## Anti-FLAG pull-downs from prefrontal cortex of Sh3rf3-3xFLAG knock-in and wild-type mice

SH3RF3 is a RING-type E3 ubiquitin ligase with SH3 domains, and its gene has been linked to autism spectrum disorder. Loss of Sh3rf3 weakens excitatory synaptic transmission in the prefrontal cortex, partly by shrinking the pool of synaptic vesicles ready for release. To find its binding partners, a triple FLAG tag was knocked into the endogenous Sh3rf3 gene in mice. Prefrontal cortex lysates were immunoprecipitated with anti-FLAG antibody, and wild-type cortex processed the same way served as the background control.

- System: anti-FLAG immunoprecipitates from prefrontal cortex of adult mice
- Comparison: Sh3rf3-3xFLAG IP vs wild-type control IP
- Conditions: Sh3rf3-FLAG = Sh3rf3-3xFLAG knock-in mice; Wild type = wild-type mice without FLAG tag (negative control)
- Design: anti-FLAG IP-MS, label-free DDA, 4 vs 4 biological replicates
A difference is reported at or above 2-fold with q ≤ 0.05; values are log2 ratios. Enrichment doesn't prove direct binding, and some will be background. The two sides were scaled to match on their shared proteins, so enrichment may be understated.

Of 780 proteins tested, 1 was enriched.

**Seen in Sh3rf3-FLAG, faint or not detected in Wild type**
gene	accession	name	replicates detected
Sh3rf3	Q8C120	E3 ubiquitin-protein ligase SH3RF3	4/4

The tagged bait, SH3RF3, was recovered in knock-in pull-downs and not detected in wild-type ones, which shows the tag captured its target. Apart from the bait, this strict comparison did not single out SH3RF3 partners from the background binding shared by both pull-downs, though weaker or less consistent interactors may still be present.